## Haptoglobin (Hp), Rattus norvegicus

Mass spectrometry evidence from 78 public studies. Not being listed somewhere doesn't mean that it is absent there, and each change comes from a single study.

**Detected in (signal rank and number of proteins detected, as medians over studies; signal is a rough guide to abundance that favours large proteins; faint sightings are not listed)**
skin	no. 30 of 780 (1 study)
blood plasma	no. 21 of 230 (3 studies, 19 to 44)
urine	no. 63 of 1900 (1 study)
right atrium	no. 150 of 5700 (1 study)
left atrium	no. 150 of 5600 (1 study)
blood serum	no. 54 of 660 (2 studies, 25 to 84)
bronchoalveolar lavage fluid	no. 47 of 470 (1 study)
liver microtissues	no. 66 of 880 (1 study)
left ventricle	no. 260 of 5400 (1 study)
heart left ventricle	no. 260 of 3300 (5 studies, 140 to 480)
lung	no. 340 of 5100 (3 studies, 220 to 520)
spleen	no. 250 of 2600 (1 study)
periodontal ligament	no. 69 of 190 (1 study)
heart	no. 350 of 3100 (12 studies, middle half 300 to 480)
right ventricle	no. 370 of 3200 (2 studies, 280 to 460)
cerebrospinal fluid	no. 210 of 730 (2 studies, 33 to 380)
saliva	no. 150 of 360 (1 study)
liver	no. 440 of 3000 (14 studies, middle half 290 to 480)
submandibular gland	no. 600 of 4700 (1 study)
heart primordium	no. 750 of 7200 (1 study)
primitive heart tube	no. 750 of 7100 (1 study)
lateral septum	no. 570 of 3800 (1 study)
cochlea	no. 430 of 2000 (1 study)
blood	no. 380 of 1400 (1 study)
prostate	no. 660 of 3900 (1 study)
testis	no. 590 of 3000 (4 studies, 430 to 1500)
neurointermediate lobe of pituitary	no. 940 of 7400 (2 studies, 750 to 1100)
muscle	no. 430 of 1400 (1 study)
kidney	no. 750 of 4000 (6 studies, 410 to 1800)
visual cortex	no. 550 of 1900 (1 study)
frontal cortex	no. 1100 of 6700 (1 study)
medial prefrontal cortex	no. 900 of 4500 (1 study)
heart ventricle	no. 660 of 2100 (1 study)
primary hepatocytes	no. 690 of 2200 (1 study)
thymus	no. 970 of 3800 (1 study)
skeletal muscle	no. 810 of 2600 (2 studies, 630 to 990)
spinal cord	no. 1700 of 6200 (3 studies, 300 to 2900)
kidney tubules	no. 1800 of 5900 (1 study)
glomerulus	no. 1800 of 6200 (1 study)
brain	no. 1300 of 2800 (4 studies, 390 to 1900)
colon	no. 1100 of 1800 (1 study)
trigeminal ganglion	no. 1900 of 4800 (1 study)
nucleus accumbens	no. 2100 of 5900 (2 studies, 1200 to 3000)
hippocampus	no. 2500 of 5000 (6 studies, 670 to 4800)
medial amygdala	no. 2800 of 4500 (1 study)

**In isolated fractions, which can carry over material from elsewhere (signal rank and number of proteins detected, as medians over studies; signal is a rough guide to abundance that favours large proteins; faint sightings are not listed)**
primary hepatocytes, culture medium	no. 3 of 720 (1 study)
urine, extracellular vesicles	no. 29 of 410 (1 study)
liver, microsomes	no. 150 of 5400 (1 study)
blood plasma, depleted of abundant proteins	no. 67 of 270 (3 studies, 27 to 79)

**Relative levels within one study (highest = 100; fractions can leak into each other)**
liver 100, heart 88, spleen 63, lung 48, down to brain 3
lung 100, kidney 32, skeletal muscle 18, testis 12
liver 100, kidney 68, testis 52, brain 14

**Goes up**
Walker 256 tumour-bearing vs healthy control, both sedentary [blood serum of adult rats]: 6× (n=5)
MCAO with 1 day reperfusion vs sham [right cerebral cortex of adult rats]: 8× (n=4)
myocardial infarction vs sham operation, 15 days after operation [heart tissue of rats]: 6.8× (n=3)
15 days vs day of myocardial infarction, untreated [heart tissue of rats]: 37× (n=3)
4 h after 13.5 min ischemia-reperfusion vs early time point, without preconditioning [left ventricular myocardium of adult male Sprague-Dawley rats]: 2.2× (n=8)
beef protein diet vs casein diet [liver of male Sprague-Dawley rats]: 1.8× (n=10)
cryoapplication spinal cord injury site vs intact (15 h) [spinal cord of adult Sprague-Dawley rats]: 24× (n=2)

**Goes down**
ischemic preconditioning vs no preconditioning, 4 h after reperfusion from 13.5 min ischemia [left ventricular myocardium of adult male Sprague-Dawley rats]: 2.6× (n=8)

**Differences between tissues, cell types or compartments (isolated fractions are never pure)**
brain vs liver [Rattus norvegicus]: 7× lower (n=3)
defect callus with scaffold vs contralateral bone, non-diabetic rats, 21 days [femoral bone tissue of rats]: 1.4× lower (n=4)
liver vs brain [Rattus norvegicus]: 27× higher (n=8, technical repeats)
lung vs kidney [Rattus norvegicus]: 2.9× higher (n=4)
skeletal muscle vs liver, both fresh frozen [Rattus norvegicus]: 2.8× lower (n=4)
skeletal muscle vs heart [Rattus norvegicus]: 3.6× lower (n=8, technical repeats)
leg muscle vs kidney [Rattus norvegicus]: 1.6× lower (n=4)
testis vs liver, both fresh frozen [Rattus norvegicus]: 4.8× lower (n=4)
testis vs kidney [Rattus norvegicus]: 2.7× lower (n=4)